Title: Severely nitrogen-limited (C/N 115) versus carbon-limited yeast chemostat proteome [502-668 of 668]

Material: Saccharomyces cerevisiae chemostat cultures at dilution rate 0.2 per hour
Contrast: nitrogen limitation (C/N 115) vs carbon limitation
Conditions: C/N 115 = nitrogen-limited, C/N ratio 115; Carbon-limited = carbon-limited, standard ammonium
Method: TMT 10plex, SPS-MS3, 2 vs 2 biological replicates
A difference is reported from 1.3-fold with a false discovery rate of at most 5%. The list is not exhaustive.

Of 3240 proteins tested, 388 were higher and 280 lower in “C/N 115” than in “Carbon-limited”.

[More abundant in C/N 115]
Symbol,Protein name,Fold,Same direction in
GTR2,GTP-binding protein GTR2,2.3-fold,2/2
CYS3,Cystathionine gamma-lyase,2.3-fold,2/2
YPT31,GTP-binding protein YPT31/YPT8,2.3-fold,2/2
RIP1,"Cytochrome b-c1 complex subunit Rieske, mitochondrial",2.3-fold,2/2
NBR9,Endonuclease NBR9,2.3-fold,2/2
ACS2,Acetyl-coenzyme A synthetase 2,2.3-fold,2/2
VPS64,Vacuolar protein sorting-associated protein 64,2.3-fold,2/2
CDC123,Translation initiation factor eIF2 assembly protein,2.3-fold,2/2
FMP42,Protein FMP42,2.3-fold,2/2
PAN1,Actin cytoskeleton-regulatory complex protein PAN1,2.3-fold,2/2
SDS22,Protein phosphatase 1 regulatory subunit SDS22,2.3-fold,2/2
YGL159W,Uncharacterized protein YGL159W,2.3-fold,2/2
RVB1,RuvB-like protein 1,2.3-fold,2/2
SER33,D-3-phosphoglycerate dehydrogenase 2,2.3-fold,2/2
PMA1,Plasma membrane ATPase 1,2.3-fold,2/2
YNL115C,Uncharacterized vacuolar membrane protein YNL115C,2.3-fold,2/2
HAM1,Inosine triphosphate pyrophosphatase,2.3-fold,2/2
HIS4,Histidine biosynthesis trifunctional protein,2.3-fold,2/2
FPK1,Flippase kinase 1,2.3-fold,2/2
RET2,Coatomer subunit delta,2.3-fold,2/2
MLH1,DNA mismatch repair protein MLH1,2.3-fold,2/2
COQ4,"Ubiquinone biosynthesis protein COQ4, mitochondrial",2.3-fold,2/2
MIC12,MICOS complex subunit MIC12,2.3-fold,2/2
ODC2,Mitochondrial 2-oxodicarboxylate carrier 2,2.3-fold,2/2
SFT1,Protein transport protein SFT1,2.3-fold,2/2
ATP3,"ATP synthase subunit gamma, mitochondrial",2.2-fold,2/2
ISC1,Inositol phosphosphingolipids phospholipase C,2.2-fold,2/2
TPT1,tRNA 2'-phosphotransferase,2.2-fold,2/2
HEK2,Heterogeneous nuclear rnp K-like protein 2,2.2-fold,2/2
GPD1,Glycerol-3-phosphate dehydrogenase [NAD(+)] 1,2.2-fold,2/2
COQ11,MIOREX complex component 2,2.2-fold,2/2
ARO7,Chorismate mutase,2.2-fold,2/2
POC4,Proteasome chaperone 4,2.2-fold,2/2
YNL040W,Putative alanyl-tRNA editing protein alaX,2.2-fold,2/2
RNR1,Ribonucleoside-diphosphate reductase large chain 1,2.2-fold,2/2
GCV2,"Glycine dehydrogenase (decarboxylating), mitochondrial",2.2-fold,2/2
UBX4,UBX domain-containing protein 4,2.2-fold,2/2
PMT2,Dolichyl-phosphate-mannose--protein mannosyltransferase 2,2.2-fold,2/2
RAS2,Ras-like protein 2,2.2-fold,2/2
ARP3,Actin-related protein 3,2.2-fold,2/2
CPR7,Peptidyl-prolyl cis-trans isomerase CYP7,2.2-fold,2/2
FRA1,Putative Xaa-Pro aminopeptidase FRA1,2.2-fold,2/2
GLC3,"1,4-alpha-glucan-branching enzyme",2.2-fold,2/2
VHC1,Vacuolar cation-chloride cotransporter 1,2.2-fold,2/2
PRE10,Probable proteasome subunit alpha type-7,2.1-fold,2/2
YDR248C,Probable gluconokinase,2.1-fold,2/2
WHI3,Protein WHI3,2.1-fold,2/2
ENV7,Serine/threonine-protein kinase ENV7,2.1-fold,2/2
PIB1,E3 ubiquitin-protein ligase PIB1,2.1-fold,2/2
COQ5,"2-methoxy-6-polyprenyl-1,4-benzoquinol methylase, mitochondrial",2.1-fold,2/2
ATG7,Ubiquitin-like modifier-activating enzyme ATG7,2.1-fold,2/2
MCY1,Putative mitochondrial cysteine synthase,2.1-fold,2/2
TUP1,General transcriptional corepressor TUP1,2.1-fold,2/2
VTC4,Vacuolar transporter chaperone complex subunit 4,2.1-fold,2/2
PHO85,Cyclin-dependent protein kinase PHO85,2.1-fold,2/2
CDC48,Cell division control protein 48,2.1-fold,2/2
ADH1,Alcohol dehydrogenase 1,2.1-fold,2/2
VMA22,Vacuolar ATPase assembly protein VMA22,2.1-fold,2/2
TY1B-JR2,Transposon Ty1-JR2 Gag-Pol polyprotein,2.1-fold,2/2
PBI2,Protease B inhibitor 2,2.1-fold,2/2
ADE3,"C-1-tetrahydrofolate synthase, cytoplasmic",2.1-fold,2/2
NIT3,Omega-amidase NIT3,2.1-fold,2/2
ARE2,Sterol O-acyltransferase 2,2.1-fold,2/2
CCT8,T-complex protein 1 subunit theta,2.1-fold,2/2
GUA1,GMP synthase [glutamine-hydrolyzing],2.1-fold,2/2
VPS33,Vacuolar protein sorting-associated protein 33,2.1-fold,2/2
GPB1,Guanine nucleotide-binding protein subunit beta 1,2.1-fold,2/2
IDP1,"Isocitrate dehydrogenase [NADP], mitochondrial",2.1-fold,2/2
SPC19,DASH complex subunit SPC19,2.1-fold,2/2
HCS1,DNA polymerase alpha-associated DNA helicase A,2.1-fold,2/2
FAA1,Long-chain-fatty-acid--CoA ligase 1,2-fold,2/2
APE1,Vacuolar aminopeptidase 1,2-fold,2/2
SHR3,Secretory component protein SHR3,2-fold,2/2
PET191,Mitochondrial protein PET191,2-fold,2/2
UBP14,Ubiquitin carboxyl-terminal hydrolase 14,2-fold,2/2
COQ6,"Ubiquinone biosynthesis monooxygenase COQ6, mitochondrial",2-fold,2/2
THI80,Thiamine pyrophosphokinase,2-fold,2/2
LOT6,NAD(P)H-dependent FMN reductase LOT6,2-fold,2/2
DBF20,Serine/threonine-protein kinase DBF20,2-fold,2/2
RAD59,DNA repair protein RAD59,2-fold,2/2
ECM38,Glutathione hydrolase proenzyme,2-fold,2/2
GRE2,NADPH-dependent methylglyoxal reductase GRE2,2-fold,2/2
NMA111,Pro-apoptotic serine protease NMA111,2-fold,2/2
TUM1,Thiosulfate sulfurtransferase TUM1,2-fold,2/2
POM152,Nucleoporin POM152,2-fold,2/2
VNX1,Low affinity vacuolar monovalent cation/H(+) antiporter,2-fold,2/2
TGL1,Sterol esterase TGL1,2-fold,2/2
RLF2,Chromatin assembly factor 1 subunit A,2-fold,2/2
YSC84,Protein YSC84,2-fold,2/2
KAE1,tRNA N6-adenosine threonylcarbamoyltransferase,1.9-fold,2/2
YOL057W,Probable dipeptidyl peptidase 3,1.9-fold,2/2
SOD1,Superoxide dismutase [Cu-Zn],1.9-fold,2/2
RAD54,DNA repair and recombination protein RAD54,1.9-fold,2/2
ARG4,Argininosuccinate lyase,1.9-fold,2/2
SMF3,Iron transporter SMF3,1.9-fold,2/2
GDI1,Rab GDP-dissociation inhibitor,1.9-fold,2/2
PDR15,ATP-dependent permease PDR15,1.9-fold,2/2
YKL023W,Uncharacterized protein YKL023W,1.9-fold,2/2
GAS3,"Probable 1,3-beta-glucanosyltransferase GAS3",1.9-fold,2/2
MET16,Phosphoadenosine phosphosulfate reductase,1.9-fold,2/2
GCS1,ADP-ribosylation factor GTPase-activating protein GCS1,1.9-fold,2/2
LAS17,Proline-rich protein LAS17,1.9-fold,2/2
DUG2,Probable di- and tripeptidase DUG2,1.9-fold,2/2
YKR018C,IML2-like protein YKR018C,1.9-fold,2/2
PTC3,Protein phosphatase 2C homolog 3,1.9-fold,2/2
VTC2,Vacuolar transporter chaperone complex subunit 2,1.9-fold,2/2
LSB3,LAS seventeen-binding protein 3,1.9-fold,2/2
SMC1,Structural maintenance of chromosomes protein 1,1.8-fold,2/2
BAT1,"Branched-chain-amino-acid aminotransferase, mitochondrial",1.8-fold,2/2
UBA1,Ubiquitin-activating enzyme E1 1,1.8-fold,2/2
PCL7,PHO85 cyclin-7,1.8-fold,2/2
RSP5,E3 ubiquitin-protein ligase RSP5,1.8-fold,2/2
UBX7,UBX domain-containing protein 7,1.8-fold,2/2
ENA1,Sodium/potassium exporting P-type ATPase 1,1.8-fold,2/2
TRR2,"Thioredoxin reductase 2, mitochondrial",1.8-fold,2/2
FAR8,Factor arrest protein 8,1.8-fold,2/2
PRS5,Ribose-phosphate pyrophosphokinase 5,1.8-fold,2/2
SHM1,"Serine hydroxymethyltransferase, mitochondrial",1.8-fold,2/2
TFC7,Transcription factor tau 55 kDa subunit,1.8-fold,2/2
PNC1,Nicotinamidase,1.8-fold,2/2
PHO81,Phosphate system positive regulatory protein PHO81,1.8-fold,2/2
GLT1,Glutamate synthase [NADH],1.8-fold,2/2
RCK2,Serine/threonine-protein kinase RCK2,1.8-fold,2/2
YNL320W,Uncharacterized membrane protein YNL320W,1.7-fold,2/2
DUO1,DASH complex subunit DUO1,1.7-fold,2/2
SUB2,ATP-dependent RNA helicase SUB2,1.7-fold,2/2
ERG26,"Sterol-4-alpha-carboxylate 3-dehydrogenase ERG26, decarboxylating",1.7-fold,2/2
ADP1,Probable ATP-dependent permease,1.7-fold,2/2
TOR1,Serine/threonine-protein kinase TOR1,1.7-fold,2/2
DBF2,Cell cycle protein kinase DBF2,1.7-fold,2/2
GRH1,GRASP65 homolog protein 1,1.7-fold,2/2
ALA1,"Alanine--tRNA ligase, mitochondrial",1.7-fold,2/2
PIP2,Peroxisome proliferation transcriptional regulator,1.7-fold,2/2
GDH1,NADP-specific glutamate dehydrogenase 1,1.7-fold,2/2
APM3,AP-3 complex subunit mu,1.6-fold,2/2
TGL3,Triacylglycerol lipase 3,1.6-fold,2/2
CGI121,EKC/KEOPS complex subunit CGI121,1.6-fold,2/2

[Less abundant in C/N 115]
Symbol,Protein,Fold,Same direction in
PEX10,Peroxisome biogenesis factor 10,1.8-fold,2/2
GTF1,"Glutamyl-tRNA(Gln) amidotransferase subunit F, mitochondrial",1.8-fold,2/2
CYM1,"Presequence protease, mitochondrial",1.8-fold,2/2
RPA135,DNA-directed RNA polymerase I subunit RPA135,1.8-fold,2/2
SDH7,"Succinate dehydrogenase assembly factor 3, mitochondrial",1.8-fold,2/2
DUS1,tRNA-dihydrouridine(16/17) synthase [NAD(P)(+)],1.7-fold,2/2
PPZ1,Serine/threonine-protein phosphatase PP-Z1,1.7-fold,2/2
RIM2,Mitochondrial pyrimidine nucleotide transporter RIM2,1.7-fold,2/2
PEX25,Peroxisomal membrane protein PEX25,1.7-fold,2/2
JEM1,DnaJ-like chaperone JEM1,1.7-fold,2/2
DRS1,ATP-dependent RNA helicase DRS1,1.7-fold,2/2
RFC5,Replication factor C subunit 5,1.7-fold,2/2
CNE1,Calnexin homolog,1.7-fold,2/2
YPL067C,Uncharacterized protein YPL067C,1.7-fold,2/2
MRPL1,Large ribosomal subunit protein uL1m,1.7-fold,2/2
TBS1,Uncharacterized transcriptional regulatory protein TBS1,1.7-fold,2/2
CLF1,Pre-mRNA-splicing factor CLF1,1.7-fold,2/2
PEX13,Peroxisomal membrane protein PEX13,1.7-fold,2/2
RRG9,"Required for respiratory growth protein 9, mitochondrial",1.7-fold,2/2
BNA6,Nicotinate-nucleotide pyrophosphorylase [carboxylating],1.7-fold,2/2
MDN1,Midasin,1.7-fold,2/2
MAK5,ATP-dependent RNA helicase MAK5,1.7-fold,2/2
PGI1,Glucose-6-phosphate isomerase,1.7-fold,2/2
MSC2,Probable zinc transporter MSC2,1.6-fold,2/2
EMW1,Essential for maintenance of the cell wall protein 1,1.6-fold,2/2
NAM2,"Leucine--tRNA ligase, mitochondrial",1.6-fold,2/2
COA1,Cytochrome c oxidase assembly factor 1,1.6-fold,2/2
HEM2,Delta-aminolevulinic acid dehydratase,1.6-fold,2/2
ABZ1,Aminodeoxychorismate synthase,1.6-fold,2/2
QCR2,"Cytochrome b-c1 complex subunit 2, mitochondrial",1.6-fold,2/2